== Prelp – Prolargin in Rattus norvegicus ==

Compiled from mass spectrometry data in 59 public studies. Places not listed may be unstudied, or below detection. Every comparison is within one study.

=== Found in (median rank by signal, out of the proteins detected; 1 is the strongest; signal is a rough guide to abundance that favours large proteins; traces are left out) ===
• tendon | #12 of 220 (1 study)
• cochlea | #67 of 2000 (1 study)
• biotube graft | #68 of 1600 (1 study)
• colon | #140 of 1800 (1 study)
• prostate | #280 of 3900 (1 study)
• submandibular gland | #310 of 4700 (1 study)
• left atrium | #370 of 5600 (1 study)
• right atrium | #390 of 5700 (1 study)
• ovary | #280 of 2400 (1 study)
• muscle | #210 of 1400 (1 study)
• trigeminal ganglion | #400 of 4800 (1 study)
• neurointermediate lobe of pituitary | #560 of 7400 (2 studies, 360 to 770)
• lung | #480 of 5100 (3 studies, 360 to 610)
• RCS cells | #410 of 3400 (1 study)
• tibialis anterior muscle | #180 of 640 (1 study)
• plantaris muscle | #250 of 1100 (1 study)
• right ventricle | #450 of 3200 (2 studies, 300 to 610)
• skeletal muscle | #410 of 2600 (2 studies, 380 to 450)
• gastrocnemius muscle | #180 of 400 (1 study)
• glomerulus | #770 of 6200 (1 study)
• cardiomyocyte-neuron co-culture | #590 of 2500 (1 study)
• skin | #340 of 780 (1 study)
• left ventricle | #900 of 5400 (1 study)
• heart left ventricle | #750 of 3300 (4 studies, 580 to 1200)
• testis | #710 of 3000 (4 studies, 460 to 1400)
• heart | #620 of 2100 (11 studies, middle half 570 to 770)
• spleen | #780 of 2600 (1 study)
• spinal cord | #1200 of 6200 (3 studies, 470 to 3500)
• kidney | #1100 of 4000 (6 studies, 900 to 1800)
• thymus | #1500 of 3800 (1 study)
• kidney tubules | #1900 of 5900 (1 study)
• heart ventricle | #1300 of 2100 (1 study)
• liver | #1800 of 3500 (8 studies, middle half 1500 to 1900)
• brain | #2700 of 6100 (2 studies, 2600 to 2800)
• bone marrow mesenchymal stromal cells | #3300 of 7300 (1 study)
• lateral septum | #2400 of 3800 (1 study)
• frontal cortex | #3800 of 6700 (1 study)
• hippocampus | #4300 of 8500 (2 studies, 3200 to 5400)
• heart primordium | #4700 of 7200 (1 study)

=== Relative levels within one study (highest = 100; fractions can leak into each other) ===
• left atrium 100, right atrium 87, right ventricle 62, left ventricle 33
• lung 100, testis 79, skeletal muscle 77, heart 52, down to brain 3
• skeletal muscle 100, lung 68, testis 19, kidney 15

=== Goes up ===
• heart tissue of rats; 15 days vs day of myocardial infarction, untreated: 14-fold (n=3)
• neonatal rat ventricular myocytes in culture; Tbx18 transduction vs GFP transduction: 1.6-fold (n=5)

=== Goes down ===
• angiotumoroids of primary rat breast tumor cells co-cultured with adipose-derived microvascular fragments in low-attachment culture vs spheroids of rat adipose-derived microvascular fragments grown in low-attachment culture; angiotumoroid (tumor cells plus microvascular fragments) vs microvascular fragment spheroid: quantified only in MVF spheroid (n=4)
• colon tissue of rats; TNBS-induced ulcerative colitis vs untreated control: 1.9-fold (n=3)

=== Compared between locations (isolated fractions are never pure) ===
• femoral bone tissue of rats; defect callus with scaffold vs contralateral bone, diabetic rats, 21 days: 1.4-fold higher (n=4)
• Rattus norvegicus; kidney vs lung: 4.7-fold lower (n=8, technical repeats)
• Rattus norvegicus; tubules vs glomeruli, after ex vivo perifusion: 4.8-fold lower (n=3)
• heart tissue of rats; left atrium vs left ventricle: 2.9-fold higher (n=3)
• Rattus norvegicus; lung vs kidney: 4.4-fold higher (n=4)
• Rattus norvegicus; skeletal muscle vs liver, both fresh frozen: 45-fold higher (n=4)
• Rattus norvegicus; leg muscle vs kidney: 7.2-fold higher (n=4)
• Rattus norvegicus; testis vs liver, both fresh frozen: 7.4-fold higher (n=4)